# Arabidopsis thaliana T-complex protein 1 subunit alpha (CCT1)

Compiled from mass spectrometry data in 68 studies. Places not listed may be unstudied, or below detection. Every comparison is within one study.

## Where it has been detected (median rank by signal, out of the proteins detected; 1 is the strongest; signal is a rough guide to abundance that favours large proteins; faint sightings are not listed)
* cultured cells	#240 of 3500 (3 studies, 210 to 250)
* root	#320 of 5700 (6 studies, 270 to 740)
* embryo	#200 of 1900 (1 study)
* cell suspension culture	#340 of 4800 (1 study)
* mature pollen	#440 of 3700 (1 study)
* leaf epidermis (Arabidopsis thaliana with Fusarium graminearum)	#470 of 3600 (1 study)
* shoot	#540 of 4400 (5 studies, 500 to 1300)
* whole plant	#620 of 4600 (5 studies, 400 to 1800)
* seedling	#580 of 3800 (19 studies, middle half 410 to 800)
* leaf epidermis	#570 of 3700 (1 study)
* seedling (Arabidopsis thaliana with Actinacidiphila bryophytorum)	#600 of 2400 (1 study)
* dry seed	#680 of 2800 (1 study)
* seedling (Arabidopsis thaliana with Actinacidiphila cocklensis)	#630 of 2400 (1 study)
* rosette	#720 of 2500 (5 studies, 560 to 1200)
* leaf	#770 of 2600 (13 studies, middle half 680 to 960)
* seed	#630 of 1400 (3 studies, 630 to 820)

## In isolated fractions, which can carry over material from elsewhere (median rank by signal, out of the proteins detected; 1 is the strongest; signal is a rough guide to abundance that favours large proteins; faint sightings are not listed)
* leaf, endogenous peptides	#34 of 210 (1 study)
* cotyledon, soluble fraction	#140 of 1800 (1 study)
* cell suspension culture, soluble fraction	#470 of 6000 (1 study)
* seed, monosomes	#540 of 6300 (1 study)
* seed, polysomes	#560 of 5300 (1 study)
* cultured cells, clathrin-coated vesicles	#450 of 3400 (1 study)
* inflorescence, nuclei-enriched extract	#500 of 3200 (1 study)

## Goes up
* seeds of Arabidopsis thaliana accession Cvi-0 vs seeds of Arabidopsis thaliana accession Col-0 | Cvi-0 vs Col-0, imbibed seeds, polysomal fraction | 2-fold (n=3)

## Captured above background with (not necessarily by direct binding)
* anti-FLAG pull-downs from leaves of Arabidopsis thaliana Col-0 plants | FLAG-His-ZTL decoy pull-down vs FLAG-His-GFP pull-down | 6.4-fold (n=3)
* anti-HA immunoprecipitates from Arabidopsis thaliana seedlings | 3HA-FBW2 pull-down vs Col-0 control | 5.1-fold (n=4)
* anti-HA immunoprecipitates from Arabidopsis thaliana seedlings | 3HA-FBW2 pull-down in ago1-27 mutant vs Col-0 control | 4.3-fold (n=4)
* anti-GFP pull-downs from 7-day-old Arabidopsis thaliana seedlings expressing AP-3β-GFP vs anti-GFP pull-downs from 7-day-old Arabidopsis thaliana seedlings expressing GFP | AP-3β-GFP pull-down vs GFP alone | quantified only in AP-3β-GFP (n=2)
* anti-GFP pull-downs from three-week-old Arabidopsis thaliana plants | SWP73B-YFP pull-down vs YFP-only control | 2.1-fold (n=6)